Arabidopsis thaliana Glucose-6-phosphate 1-dehydrogenase 1, chloroplastic (G6PD1)

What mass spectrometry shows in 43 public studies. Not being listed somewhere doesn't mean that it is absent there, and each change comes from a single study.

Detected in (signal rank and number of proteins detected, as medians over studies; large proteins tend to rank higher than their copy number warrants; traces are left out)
* mature pollen: no. 440 of 3700 (1 study)
* shoot: no. 1200 of 4400 (5 studies, 970 to 2800)
* rosette: no. 1200 of 3800 (3 studies, 1100 to 1600)
* seedling: no. 1400 of 4300 (15 studies, middle half 1200 to 1700)
* leaf: no. 1100 of 2800 (11 studies, middle half 920 to 1300)
* seedling (Arabidopsis thaliana with Actinacidiphila bryophytorum): no. 1200 of 2400 (1 study)
* seedling (Arabidopsis thaliana with Actinacidiphila cocklensis): no. 1200 of 2400 (1 study)
* leaf epidermis: no. 1600 of 3700 (1 study)
* leaf epidermis (Arabidopsis thaliana with Fusarium graminearum): no. 1600 of 3600 (1 study)
* whole plant: no. 1900 of 4600 (5 studies, 800 to 4200)
* root: no. 2500 of 6200 (2 studies, 1800 to 3300)
* seed: no. 3500 of 7800 (1 study)
* cell suspension culture: no. 3200 of 4800 (1 study)

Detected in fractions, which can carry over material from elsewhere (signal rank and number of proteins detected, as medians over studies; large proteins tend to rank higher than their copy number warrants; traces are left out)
* leaf, chloroplasts: no. 350 of 1400 (1 study)

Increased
* 24 h white light vs 0 h (etiolated) — whole seedlings of Arabidopsis thaliana Col-0 grown 3 days in the dark — 1.9-fold (n=3)
* 48 h white light vs 0 h (etiolated) — whole seedlings of Arabidopsis thaliana Col-0 grown 3 days in the dark — 2.2-fold (n=3)
* 72 h white light vs 0 h (etiolated) — whole seedlings of Arabidopsis thaliana Col-0 grown 3 days in the dark — 2.8-fold (n=3)
* 96 h white light vs 0 h (etiolated) — whole seedlings of Arabidopsis thaliana Col-0 grown 3 days in the dark — 2.8-fold (n=3)
* light-grown vs dark-grown — Arabidopsis thaliana cell suspension cultures — 2.1-fold (n=4)

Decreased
* imbibed (48 h) vs after-ripened seeds, monosomal fraction — seeds of Arabidopsis thaliana accession Cvi-0 — 2.1-fold (n=3)
* bpg2 mutant with heterozygous uS10c deletion vs wild type — 3-day-old Arabidopsis thaliana seedlings — 4.5-fold (n=3)
* 150 mM NaCl for 2 days vs untreated, in Col-0 — seedlings of Arabidopsis thaliana Col-0 — 1.6-fold (n=3)
* rof1 rof2 double mutant vs wild type, both at 22 °C — rof1 rof2 double mutant Arabidopsis thaliana seedlings vs wild-type Arabidopsis thaliana seedlings — 2.3-fold (n=3)
* lincomycin vs untreated, in Col-0 — 6-day-old Arabidopsis thaliana Col-0 seedlings — 4-fold (n=3)
* var1-1 mutant vs wild type, under cold stress at 12 °C — whole Arabidopsis thaliana plants — 1.6-fold (n=3)
* nitrogen starvation vs control with nitrogen — Arabidopsis thaliana Col-0 plants — 2.2-fold (n=4)
* nitrogen starvation vs control with nitrogen, in atg5 knockout — Arabidopsis thaliana plants — 2.1-fold (n=4)
* nitrogen starvation vs control with nitrogen, in atg7 knockout — Arabidopsis thaliana plants — 2.1-fold (n=4)
* nitrogen starvation vs control with nitrogen, in atg8 nine-gene mutant — Arabidopsis thaliana plants — 1.7-fold (n=4)